**Iars2 Isoleucine--tRNA ligase, mitochondrial, Rattus norvegicus**

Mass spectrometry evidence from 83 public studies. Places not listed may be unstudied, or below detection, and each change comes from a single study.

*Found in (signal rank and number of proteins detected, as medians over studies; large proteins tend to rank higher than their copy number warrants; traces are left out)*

* spinal cord: no. 310 of 6700 (2 studies, 180 to 450)
* neurointermediate lobe of pituitary: no. 380 of 7400 (2 studies, 300 to 450)
* Sertoli cells: no. 310 of 4400 (1 study)
* R28 cells: no. 360 of 4200 (1 study)
* heart left ventricle: no. 350 of 3300 (4 studies, 220 to 660)
* frontal cortex: no. 520 of 5800 (2 studies, 430 to 610)
* cardiomyocyte-neuron co-culture: no. 380 of 2500 (1 study)
* spermatocytes: no. 500 of 4300 (1 study)
* heart: no. 480 of 3200 (10 studies, middle half 390 to 520)
* nucleus accumbens: no. 670 of 5900 (2 studies, 450 to 880)
* medial amygdala: no. 620 of 4500 (1 study)
* cultured neuronal cells: no. 780 of 6300 (1 study)
* neocortex: no. 570 of 3300 (1 study)
* right ventricle: no. 730 of 5300 (1 study)
* spermatids: no. 680 of 4200 (1 study)
* RCS cells: no. 610 of 3400 (1 study)
* left ventricle: no. 810 of 5400 (1 study)
* cortical neurons: no. 760 of 4700 (1 study)
* kidney tubules: no. 860 of 5900 (1 study)
* INS-1 cells: no. 790 of 5000 (1 study)
* cochlea: no. 510 of 2000 (1 study)
* medial prefrontal cortex: no. 790 of 4500 (1 study)
* liver: no. 720 of 3500 (9 studies, middle half 700 to 1100)
* left atrium: no. 960 of 5600 (1 study)
* right atrium: no. 980 of 5700 (1 study)
* hippocampus: no. 900 of 4200 (10 studies, middle half 670 to 1200)
* cerebral cortex: no. 880 of 3900 (1 study)
* glomerulus: no. 1100 of 6200 (1 study)
* kidney: no. 1100 of 6200 (4 studies, 750 to 1600)
* cerebellum molecular layer: no. 1000 of 5100 (1 study)
* cerebellar white matter: no. 1000 of 4900 (1 study)
* atrial cardiomyocytes: no. 1000 of 4400 (1 study)
* prostate: no. 970 of 3900 (1 study)
* NR8383 cells: no. 1400 of 6000 (1 study)
* trigeminal ganglion: no. 1300 of 4800 (1 study)
* cardiomyocytes: no. 1300 of 4200 (2 studies, 860 to 1700)
* heart primordium: no. 1700 of 7200 (1 study)
* bone marrow mesenchymal stromal cells: no. 1700 of 7300 (1 study)
* cardiac fibroblasts: no. 1100 of 2800 (1 study)
* INS-1E cells: no. 2100 of 10000 (1 study)
* brain: no. 1200 of 3300 (5 studies, 660 to 1500)
* primitive heart tube: no. 1900 of 7100 (1 study)
* colon: no. 990 of 1800 (1 study)
* spinal dorsal horn: no. 980 of 1700 (1 study)
* submandibular gland: no. 1700 of 4700 (1 study)
* astrocytes: no. 1500 of 3700 (1 study)
* thymus: no. 1600 of 3800 (1 study)
* ovary: no. 1300 of 2400 (1 study)
* lung: no. 2200 of 7600 (2 studies, 1900 to 2600)
* PC12 cells: no. 1600 of 3700 (2 studies, 1300 to 2000)
* primary hepatocytes: no. 1300 of 2200 (1 study)
* testis: no. 2000 of 4400 (2 studies, 1700 to 2300)
* skeletal muscle: no. 2100 of 3400 (1 study)

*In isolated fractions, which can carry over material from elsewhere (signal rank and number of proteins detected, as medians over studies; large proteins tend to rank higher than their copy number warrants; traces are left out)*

* frontal cortex, synaptosomes: no. 280 of 6700 (1 study)
* heart, mitochondria: no. 180 of 790 (1 study)
* hippocampus, synaptosomes: no. 330 of 2100 (1 study)
* hippocampus, synaptoneurosomes: no. 470 of 3800 (1 study)
* right ventricle, mitochondria: no. 490 of 2500 (1 study)
* striatum, membranes: no. 540 of 2400 (1 study)
* INS-1E cells, membranes: no. 1400 of 9300 (1 study)
* L6 myoblasts, membranes: no. 1500 of 6200 (1 study)

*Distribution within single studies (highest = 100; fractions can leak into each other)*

* kidney 100, testis 58, skeletal muscle 53, lung 42
* fractions of INS-1E cells: membranes 100, whole 67, nucleus 24, cytoplasm 4

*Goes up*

* angiotumoroids of primary rat breast tumor cells co-cultured with adipose-derived microvascular fragments in low-attachment culture vs spheroids of primary rat breast tumor cells grown in low-attachment culture; angiotumoroid (tumor cells plus microvascular fragments) vs tumor cell spheroid: 1.5× (n=4)
* membrane-enriched fraction of rat L6 myoblast cell line differentiated into myotubes; 3 days of differentiation vs undifferentiated myoblasts: 1.4× (n=3)
* membrane-enriched fraction of rat L6 myoblast cell line differentiated into myotubes; 7-day myotubes vs undifferentiated myoblasts: 2.1× (n=3)

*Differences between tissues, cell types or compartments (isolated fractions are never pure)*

* Rattus norvegicus INS-1E cells; cytoplasm vs total lysate: 28× lower (n=3)
* Rattus norvegicus INS-1E cells; nucleus vs total lysate: 3× lower (n=3)
* Rattus norvegicus; lung vs kidney: 2.6× lower (n=4)
* heart tissue of rats; right atrium vs right ventricle: 1.7× lower (n=3)
* Rattus norvegicus; leg muscle vs kidney: 1.7× lower (n=4)
* Rattus norvegicus; testis vs kidney: 1.7× lower (n=4)